**Chain-length determining protein (PA0938) in Pseudomonas aeruginosa**

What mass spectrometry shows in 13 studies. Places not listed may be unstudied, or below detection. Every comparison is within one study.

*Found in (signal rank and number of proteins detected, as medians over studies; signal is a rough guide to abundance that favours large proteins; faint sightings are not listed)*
- cultured cells (Pseudomonas aeruginosa with Pseudomonas phage WCHPA-P1); no. 490 of 3400 (1 study)
- cultured cells (Pseudomonas aeruginosa with Pseudomonas phage phiKZ); no. 660 of 3000 (2 studies, 500 to 820)
- cultured cells; no. 710 of 3100 (8 studies, middle half 580 to 1200)
- intracellular in epithelial cells (Pseudomonas aeruginosa with Homo sapiens); no. 1100 of 4200 (1 study)

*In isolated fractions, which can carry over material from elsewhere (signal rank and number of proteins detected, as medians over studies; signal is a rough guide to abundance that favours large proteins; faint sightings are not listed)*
- cultured cells, culture medium; no. 110 of 440 (1 study)
- cultured cells, extracellular vesicles; no. 260 of 1200 (1 study)

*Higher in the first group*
- Pseudomonas aeruginosa clinical isolate LESB58 grown in cation-adjusted Mueller-Hinton broth | carbenicillin (4 h) vs untreated 4 h control | 2.2-fold (n=4)
- Pseudomonas aeruginosa clinical isolate LESB58 grown in cation-adjusted Mueller-Hinton broth | piperacillin (4 h) vs untreated 4 h control | 1.6-fold (n=4)
- Pseudomonas aeruginosa clinical isolate LESlike1 grown in cation-adjusted Mueller-Hinton broth | carbenicillin (4 h) vs untreated 4 h control | 1.6-fold (n=4)

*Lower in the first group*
- Pseudomonas aeruginosa PAO1 cells grown in LB | 60 min vs 0 min after spectinomycin, in wild type | 1.4-fold (n=3)